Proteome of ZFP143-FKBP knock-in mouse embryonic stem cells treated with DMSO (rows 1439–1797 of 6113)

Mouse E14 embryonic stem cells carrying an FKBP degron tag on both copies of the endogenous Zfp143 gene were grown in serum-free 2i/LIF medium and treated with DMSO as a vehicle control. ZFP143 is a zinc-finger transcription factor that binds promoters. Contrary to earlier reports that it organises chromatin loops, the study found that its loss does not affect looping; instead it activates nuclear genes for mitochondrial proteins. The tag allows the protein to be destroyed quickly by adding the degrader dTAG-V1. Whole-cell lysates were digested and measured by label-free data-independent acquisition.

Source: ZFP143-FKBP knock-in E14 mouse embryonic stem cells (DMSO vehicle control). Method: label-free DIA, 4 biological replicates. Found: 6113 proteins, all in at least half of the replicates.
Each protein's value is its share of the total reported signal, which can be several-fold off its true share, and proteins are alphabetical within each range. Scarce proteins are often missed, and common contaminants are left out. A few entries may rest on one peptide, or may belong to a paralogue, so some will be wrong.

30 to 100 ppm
ATP-dependent translocase ABCB1 (Abcb1b); Complex I assembly factor ACAD9, mitochondrial (Acad9); Short-chain specific acyl-CoA dehydrogenase, mitochondrial (Acads); Lysophosphatidic acid phosphatase type 6 (Acp6); Aminoacylase-1 (Acy1); Alpha-adducin (Add1); Afadin (Afdn); Mitochondrial inner membrane m-AAA protease component AFG3L2 (Afg3l2); Transcription factor Gibbin (Ahdc1); Adenylate kinase isoenzyme 1 (Ak1); 1,5-anhydro-D-fructose reductase (Akr1e2); Mitochondrial 10-formyltetrahydrofolate dehydrogenase (Aldh1l2/Aldh1l1); Delta-1-pyrroline-5-carboxylate dehydrogenase, mitochondrial (Aldh4a1).
Alpha-aminoadipic semialdehyde dehydrogenase (Aldh7a1); Ankyrin repeat domain-containing protein 17 (Ankrd17); Annexin A11 (Anxa11); AP-2 complex subunit alpha-1 (Ap2a1); AP-2 complex subunit mu (Ap2m1); ADP-ribosylation factor GTPase-activating protein 2 (Arfgap2); Rho GTPase-activating protein 17 (Arhgap17); Rho GTPase-activating protein 21 (Arhgap21); Rho guanine nucleotide exchange factor 1 (Arhgef1); AT-rich interactive domain-containing protein 1B (Arid1b); ADP-ribosylation factor-like protein 8B (Arl8b); Actin-related protein 2/3 complex subunit 1B (Arpc1b); Actin-related protein 2/3 complex subunit 5-like protein (Arpc5l).
Argininosuccinate lyase (Asl); Tether containing UBX domain for GLUT4 (Aspscr1); V-type proton ATPase subunit d 1 (Atp6v0d1); V-type proton ATPase subunit G 1 (Atp6v1g1); Transcriptional regulator ATRX (Atrx); Pre-mRNA-splicing factor SPF27 (Bcas2); Branched-chain-amino-acid aminotransferase, mitochondrial (Bcat2); BRCA2 and CDKN1A-interacting protein (Bccip); Complement component 1 Q subcomponent-binding protein, mitochondrial (C1qbp); Histone-arginine methyltransferase CARM1 (Carm1); Calpastatin (Cast); Carbonyl reductase [NADPH] 3 (Cbr3); Coiled-coil domain-containing protein 12 (Ccdc12).
Coiled-coil domain-containing protein 43 (Ccdc43); Borealin (Cdca8); Cyclin-dependent kinase 12 (Cdk12); Cyclin-dependent kinase 4 (Cdk4); Cyclin-dependent kinase 5 (Cdk5); CDKN2AIP N-terminal-like protein (Cdkn2aipnl); Centrosomal protein of 55 kDa (Cep55); Cytoskeleton-associated protein 2 (Ckap2); Cytoskeleton-associated protein 5 (Ckap5); Cyclin-dependent kinases regulatory subunit 1 (Cks1b); Chloride intracellular channel protein 4 (Clic4); Polyribonucleotide 5'-hydroxyl-kinase Clp1 (Clp1); Clustered mitochondria protein homolog (Cluh).
Cytochrome c oxidase assembly factor 3 homolog, mitochondrial (Coa3); Coatomer subunit beta' (Copb2); COP9 signalosome complex subunit 4 (Cops4); Coactosin-like protein (Cotl1); Copine-1 (Cpne1); Cleavage and polyadenylation specificity factor subunit 3 (Cpsf3); Cellular retinoic acid-binding protein 1 (Crabp1); Cyclic AMP-responsive element-binding protein 1 (Creb1); Dihydropyrimidinase-related protein 1 (Crmp1/Dpysl3); Crooked neck-like protein 1 (Crnkl1); Quinone oxidoreductase (Cryz); Cleavage stimulation factor subunit 2 tau variant (Cstf2t); Cystathionine gamma-lyase (Cth).
Cathepsin D (Ctsd); Cullin-1 (Cul1); CXXC motif containing zinc binding protein (Czib); Small ribosomal subunit protein mS29 (Dap3); ATP-dependent RNA helicase DDX24 (Ddx24); Decreased expression in renal and prostate cancer protein (Derpc); Dihydroorotate dehydrogenase (quinone), mitochondrial (Dhodh); ATP-dependent DNA/RNA helicase DHX36 (Dhx36); ATP-dependent RNA helicase DHX8 (Dhx8/Dhx15); Diablo IAP-binding mitochondrial protein (Diablo); Death-inducer obliterator 1 (Dido1); Dimethyladenosine transferase (Dimt1); Exosome complex exonuclease RRP44 (Dis3).
DnaJ homolog subfamily B member 11 (Dnajb11); DnaJ homolog subfamily B member 6 (Dnajb6); Mitochondrial import inner membrane translocase subunit TIM14 (Dnajc19); Dedicator of cytokinesis protein 6 (Dock6); Zinc finger protein ubi-d4 (Dpf2); Dr1-associated corepressor (Drap1); Dystonin (Dst); tRNA-dihydrouridine(47) synthase [NAD(P)(+)]-like (Dus3l); Cytoplasmic dynein 1 light intermediate chain 1 (Dync1li1); Enoyl-CoA hydratase domain-containing protein 2, mitochondrial (Echdc2); Eukaryotic translation elongation factor 1 epsilon-1 (Eef1e1); Eukaryotic translation initiation factor 1A, X-chromosomal (Eif1ax); Translation initiation factor eIF2B subunit delta (Eif2b4).
Eukaryotic translation initiation factor 3 subunit H (Eif3h); Eukaryotic translation initiation factor 3 subunit L (Eif3l); Structure-specific endonuclease subunit EME1 (Eme1); Epidermal growth factor receptor substrate 15-like 1 (Eps15l1); ERO1-like protein alpha (Ero1a); Eukaryotic peptide chain release factor subunit 1 (Etf1); Electron transfer flavoprotein-ubiquinone oxidoreductase, mitochondrial (Etfdh); Exosome complex component MTR3 (Exosc6); Exosome complex component RRP43 (Exosc8); FAS-associated factor 1 (Faf1); Fumarylacetoacetase (Fah); Protein FAM98B (Fam98b); F-box only protein 30 (Fbxo30).
Farnesyl pyrophosphate synthase (Fdps); Pre-mRNA 3'-end-processing factor FIP1 (Fip1l1); Ferritin heavy chain (Fth1); Galactokinase (Galk1); Polypeptide N-acetylgalactosaminyltransferase 2 (Galnt2); Transcriptional repressor p66-beta (Gatad2b); 2-amino-3-ketobutyrate coenzyme A ligase, mitochondrial (Gcat); Glutamate--cysteine ligase catalytic subunit (Gclc); Gem-associated protein 5 (Gemin5); ATPase GET3 (Get3); Glial fibrillary acidic protein (Gfap); ADP-ribosylation factor-binding protein GGA2 (Gga2); GRB10-interacting GYF protein 2 (Gigyf2).
DNA replication complex GINS protein SLD5 (Gins4); PDZ domain-containing protein GIPC1 (Gipc1); Golgi apparatus protein 1 (Glg1); Glyoxalase domain-containing protein 4 (Glod4); Glutaredoxin-1 (Glrx); Guanine nucleotide-binding protein-like 1 (Gnl1); Glucosamine-6-phosphate deaminase 1 (Gnpda1); Golgin subfamily A member 4 (Golga4); Cell surface A33 antigen (Gpa33); Glycerol-3-phosphate dehydrogenase, mitochondrial (Gpd2); G-rich sequence factor 1 (Grsf1); Transcription initiation factor IIB (Gtf2b); General transcription factor IIF subunit 1 (Gtf2f1).
General transcription factor IIF subunit 2 (Gtf2f2); General transcription factor II-I (Gtf2i); G2 and S phase-expressed protein 1 (Gtse1); Histone H2B type 3-B (H2bc26/H2bu2); Trifunctional enzyme subunit alpha, mitochondrial (Hadha); Holocytochrome c-type synthase (Hccs); High mobility group protein B3 (Hmgb3); Non-histone chromosomal protein HMG-14 (Hmgn1); Non-histone chromosomal protein HMG-17 (Hmgn2); High mobility group nucleosome-binding domain-containing protein 5 (Hmgn5); Heterogeneous nuclear ribonucleoprotein U-like protein 1 (Hnrnpul1); 17S U2 SnRNP complex component HTATSF1 (Htatsf1); E3 ubiquitin-protein ligase HUWE1 (Huwe1).
Importin-4 (Ipo4); Ras GTPase-activating-like protein IQGAP2 (Iqgap2/Iqgap1); IST1 homolog (Ist1); Inosine triphosphate pyrophosphatase (Itpa); Junction plakoglobin (Jup); Kinesin-like protein KIF11 (Kif11); Kinesin-like protein KIF22 (Kif22); Kinesin-like protein KIF23 (Kif23); Kinesin-like protein KIF2C (Kif2c); Kinesin heavy chain isoform 5C (Kif5c/Kif5a/Kif5b); Krueppel-like factor 5 (Klf5); Lysine-rich nucleolar protein 1 (Knop1); EKC/KEOPS complex subunit Lage3 (Lage3).
Laminin subunit gamma-1 (Lamc1); Ragulator complex protein LAMTOR5 (Lamtor5); Galectin-1 (Lgals1); Protein LLP homolog (Llph); Prelamin-A/C (Lmna); Large subunit GTPase 1 homolog (Lsg1); Protein LSM12 (Lsm12); Protein LTV1 homolog (Ltv1); Cell growth-regulating nucleolar protein (Lyar); Mesencephalic astrocyte-derived neurotrophic factor (Manf); Mini-chromosome maintenance complex-binding protein (Mcmbp); Mediator of RNA polymerase II transcription subunit 25 (Med25); tRNA (guanine-N(7)-)-methyltransferase (Mettl1).
Melanoma inhibitory activity protein 2 (Mia2); U3 small nucleolar ribonucleoprotein protein MPP10 (Mphosph10); M-phase phosphoprotein 8 (Mphosph8); 3-mercaptopyruvate sulfurtransferase (Mpst); Large ribosomal subunit protein uL15m (Mrpl15); Large ribosomal subunit protein bL17m (Mrpl17); Large ribosomal subunit protein bL28m (Mrpl28); Small ribosomal subunit protein uS14m (Mrps14); Small ribosomal subunit protein mS26 (Mrps26); Large ribosomal subunit protein mL65 (Mrps30); Metastasis-associated protein MTA3 (Mta3); Mitochondrial carrier homolog 1 (Mtch1); Metal-response element-binding transcription factor 2 (Mtf2).
Bifunctional methylenetetrahydrofolate dehydrogenase/cyclohydrolase, mitochondrial (Mthfd2); Myotrophin (Mtpn); Major vault protein (Mvp); c-Myc-binding protein (Mycbp); Myeloid-derived growth factor (Mydgf); N-alpha-acetyltransferase 20 (Naa20); Homeobox protein NANOG (Nanog); Nucleosome assembly protein 1-like 4 (Nap1l4); Alpha-soluble NSF attachment protein (Napa); NAD(P)H-hydrate epimerase (Naxe); Nuclear cap-binding protein subunit 2 (Ncbp2); BOS complex subunit NCLN (Ncln); NADH dehydrogenase [ubiquinone] 1 alpha subcomplex subunit 5 (Ndufa5).
NADH dehydrogenase [ubiquinone] 1 alpha subcomplex subunit 6 (Ndufa6); NADH dehydrogenase [ubiquinone] 1 alpha subcomplex subunit 7 (Ndufa7); NADH dehydrogenase [ubiquinone] 1 beta subcomplex subunit 11, mitochondrial (Ndufb11); NADH dehydrogenase [ubiquinone] 1 beta subcomplex subunit 9 (Ndufb9); NADH dehydrogenase [ubiquinone] flavoprotein 2, mitochondrial (Ndufv2); NFATC2-interacting protein (Nfatc2ip); Nuclear transcription factor Y subunit beta (Nfyb); NF-kappa-B-repressing factor (Nkrf); NmrA-like family domain-containing protein 1 (Nmral1); Nucleolar complex protein 2 homolog (Noc2l); NAD(P)H dehydrogenase [quinone] 1 (Nqo1); Histone-lysine N-methyltransferase NSD2 (Nsd2); E3 SUMO-protein ligase NSE2 (Nsmce2).
Nuclear speckle splicing regulatory protein 1 (Nsrp1); FMR1-interacting protein NUFIP2 (Nufip2); Nuclear pore complex protein Nup54 (Nup54); Nuclear RNA export factor 1 (Nxf1); ADP-ribose glycohydrolase OARD1 (Oard1); UDP-N-acetylglucosamine--peptide N-acetylglucosaminyltransferase 110 kDa subunit (Ogt); Origin recognition complex subunit 6 (Orc6); OTU domain-containing protein 4 (Otud4); Deubiquitinase OTUD6B (Otud6b); Mitochondrial inner membrane protein OXA1L (Oxa1l); Polyadenylate-binding protein 2 (Pabpn1); Serine/threonine-protein kinase PAK 2 (Pak2); Paralemmin-3 (Palm3).
Protein PALS2 (Pals2); Pericentrin (Pcnt); Programmed cell death protein 2 (Pdcd2); Pyridoxal-dependent decarboxylase domain-containing protein 1 (Pdxdc1); Xaa-Pro dipeptidase (Pepd); Serine/threonine-protein phosphatase PGAM5, mitochondrial (Pgam5); Membrane-associated progesterone receptor component 2 (Pgrmc2); PHD finger protein 23 (Phf23); Peptidyl-prolyl cis-trans isomerase NIMA-interacting 4 (Pin4); Presequence protease, mitochondrial (Pitrm1); Pyruvate kinase PKLR (Pklr); 1-phosphatidylinositol 4,5-bisphosphate phosphodiesterase beta-3 (Plcb3); Pleckstrin homology domain-containing family A member 7 (Plekha7).
Proteolipid protein 2 (Plp2); Pleiotropic regulator 1 (Plrg1); Plastin-3 (Pls3); Phosphomannomutase 1 (Pmm1/Pmm2); Phosphomevalonate kinase (Pmvk); DNA polymerase delta catalytic subunit (Pold1); DNA polymerase delta subunit 3 (Pold3); DNA-directed RNA polymerases I and III subunit RPAC1 (Polr1c); DNA-directed RNA polymerase I subunit RPA34 (Polr1g); DNA-directed RNA polymerase II subunit RPB2 (Polr2b); NADPH--cytochrome P450 reductase (Por); Peptidyl-prolyl cis-trans isomerase F, mitochondrial (Ppif); Serine/threonine-protein phosphatase PP1-gamma catalytic subunit (Ppp1cc).
Serine/threonine-protein phosphatase 2A catalytic subunit alpha isoform (Ppp2ca); Serine/threonine-protein phosphatase 2A 55 kDa regulatory subunit B alpha isoform (Ppp2r2a/Ppp2r2c/Ppp2r2d); Serine/threonine-protein phosphatase 4 regulatory subunit 2 (Ppp4r2); Peptidylprolyl isomerase domain and WD repeat-containing protein 1 (Ppwd1); Protein regulator of cytokinesis 1 (Prc1); Peroxiredoxin-5, mitochondrial (Prdx5); cAMP-dependent protein kinase type I-alpha regulatory subunit (Prkar1a); Pre-mRNA-splicing factor 38A (Prpf38a); Proteasome subunit alpha type-3 (Psma3); 26S proteasome non-ATPase regulatory subunit 3 (Psmd3); Proteasome activator complex subunit 4 (Psme4); Proline/serine-rich coiled-coil protein 1 (Psrc1); Peptidyl-tRNA hydrolase 2, mitochondrial (Ptrh2).
Pumilio homolog 3 (Pum3); Transcriptional activator protein Pur-alpha (Pura); Queuine tRNA-ribosyltransferase catalytic subunit 1 (Qtrt1); Guanine nucleotide exchange factor MSS4 (Rabif); Ras-related protein Ral-A (Rala/Ralb); Ral GTPase-activating protein subunit alpha-2 (Ralgapa2/Rpl26); RNA binding protein fox-1 homolog 2 (Rbfox2); RNA-binding protein 26 (Rbm26); RNA-binding protein 34 (Rbm34); RNA-binding protein 38 (Rbm38); RNA-binding protein 42 (Rbm42); REST corepressor 2 (Rcor2); N-acylglucosamine 2-epimerase (Renbp).
Oligoribonuclease, mitochondrial (Rexo2); Replication factor C subunit 3 (Rfc3); Aminopeptidase B (Rnpep); Ribosome production factor 1 (Rpf1); Dolichyl-diphosphooligosaccharide--protein glycosyltransferase subunit 2 (Rpn2); Ribonuclease P protein subunit p25 (Rpp25); Ribonucleoside-diphosphate reductase large subunit (Rrm1); RRP15-like protein (Rrp15); RNA polymerase-associated protein RTF1 homolog (Rtf1); Protein S100-A13 (S100a13); Protein strawberry notch homolog 1 (Sbno1); Secretory carrier-associated membrane protein 3 (Scamp3); Sec1 family domain-containing protein 1 (Scfd1).
Protein scribble homolog (Scrib); Protein transport protein Sec16A (Sec16a); Translocation protein SEC62 (Sec62); Nucleoporin SEH1 (Seh1l); Selenoprotein H (Selenoh); Sentrin-specific protease 3 (Senp3); Septin-2 (Septin2); Splicing factor, suppressor of white-apricot homolog (Sfswap); SAGA-associated factor 29 (Sgf29); Sickle tail protein (Skt); Solute carrier family 2, facilitated glucose transporter member 1 (Slc2a1); Probable RNA polymerase II nuclear localization protein SLC7A6OS (Slc7a6os); SWI/SNF-related matrix-associated actin-dependent regulator of chromatin subfamily A member 4 (Smarca4).
SWI/SNF-related matrix-associated actin-dependent regulator of chromatin subfamily B member 1 (Smarcb1); SWI/SNF-related matrix-associated actin-dependent regulator of chromatin subfamily D member 1 (Smarcd1); Transcription factor SOX-2 (Sox2); Spindlin-1 (Spin1); SRSF protein kinase 1 (Srpk1); Serine-threonine kinase receptor-associated protein (Strap); E3 ubiquitin-protein ligase CHIP (Stub1); Syntaxin-binding protein 2 (Stxbp2); Succinate--CoA ligase [GDP-forming] subunit beta, mitochondrial (Suclg2); Transcription elongation factor SPT4-A (Supt4h1a/Supt4h1b); Surfeit locus protein 6 (Surf6); TBC1 domain family member 10B (Tbc1d10b); Tubulin-specific chaperone D (Tbcd).
Ribosome quality control complex subunit TCF25 (Tcf25); Testis development-related protein (Tdrp); Transcriptional enhancer factor TEF-1 (Tead1/Tead4); THO complex subunit 1 (Thoc1); Thimet oligopeptidase (Thop1); tRNA (guanine(6)-N(2))-methyltransferase THUMP3 (Thumpd3); Protein timeless homolog (Timeless); Mitochondrial import inner membrane translocase subunit TIM44 (Timm44); Mitochondrial import inner membrane translocase subunit Tim9 (Timm9); Transducin-like enhancer protein 3 (Tle3); Transmembrane emp24 domain-containing protein 10 (Tmed10); Target of Myb1 membrane trafficking protein (Tom1); Mitochondrial import receptor subunit TOM20 homolog (Tomm20).
Mitochondrial import receptor subunit TOM34 (Tomm34); CCA tRNA nucleotidyltransferase 1, mitochondrial (Trnt1); Pre-rRNA-processing protein TSR1 homolog (Tsr1); Tubulin beta-6 chain (Tubb6/Tubb3); Tubulin gamma-1 chain (Tubg1); Speckle targeted PIP5K1A-regulated poly(A) polymerase (Tut1); Twinfilin-1 (Twf1); Alpha-taxilin (Txlna); U2 snRNP-associated SURP motif-containing protein (U2surp); Ubiquitin-conjugating enzyme E2 D3 (Ube2d3/Ube2d2b); Uroporphyrinogen decarboxylase (Urod); Ubiquitin carboxyl-terminal hydrolase 19 (Usp19); Ubiquitin carboxyl-terminal hydrolase 48 (Usp48).
U3 small nucleolar RNA-associated protein 14 homolog A (Utp14a); Protein VAC14 homolog (Vac14); Vesicle-associated membrane protein-associated protein B (Vapb); Valine--tRNA ligase, mitochondrial (Vars2); Tryptophan--tRNA ligase, cytoplasmic (Wars1); Actin-binding protein WASF2 (Wasf2); Actin nucleation-promoting factor WASL (Wasl); WD repeat-containing protein 46 (Wdr46); Methylosome protein WDR77 (Wdr77); WD and tetratricopeptide repeats protein 1 (Wdtc1); Serine/threonine-protein kinase WNK1 (Wnk1); Pre-mRNA-splicing regulator WTAP (Wtap); Exportin-5 (Xpo5).
X-ray repair cross-complementing protein 6 (Xrcc6); Tyrosine-protein kinase Yes (Yes1); Zinc finger CCCH domain-containing protein 11A (Zc3h11a); Probable ribonuclease ZC3H12C (Zc3h12c); Zinc finger CCCH domain-containing protein 18 (Zc3h18); Zinc finger RNA-binding protein (Zfr); Zinc finger MYM-type protein 4 (Zmym4); Zinc finger protein 593 (Znf593).